== Sus scrofa Chloride channel protein (CLCN7) ==

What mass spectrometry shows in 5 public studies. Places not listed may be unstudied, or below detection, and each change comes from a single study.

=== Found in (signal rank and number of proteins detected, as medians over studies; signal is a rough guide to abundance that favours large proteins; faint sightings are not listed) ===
* anterior pituitary cells — #3300 of 6400 (1 study)
* liver — #3400 of 5600 (1 study)
* endometrium — #3300 of 5100 (1 study)
* lung — #3200 of 4600 (1 study)
* pancreas — #4000 of 6900 (1 study)